MYBBP1A (MYB binding protein 1a) in Chlorocebus sabaeus

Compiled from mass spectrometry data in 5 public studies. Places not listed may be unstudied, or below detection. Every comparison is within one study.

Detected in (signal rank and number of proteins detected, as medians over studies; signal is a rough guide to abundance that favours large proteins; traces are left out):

COS-7 cells; no. 570 of 7900 (1 study)
Vero E6 cells; no. 830 of 5100 (2 studies, 240 to 1400)
Vero E6 cells (Chlorocebus sabaeus with Severe acute respiratory syndrome coronavirus 2); no. 1400 of 4400 (3 studies, 210 to 1400)

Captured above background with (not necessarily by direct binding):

anti-GFP pull-downs from transfected COS7 cells; GFP-Rac1 Q61L pull-down vs GFP alone: quantified only in Rac1 Q61L (n=3)
anti-GFP pull-downs from transfected COS7 cells; GFP-Rac1 P29S/Q61L pull-down vs GFP alone: quantified only in Rac1 P29S/Q61L (n=3)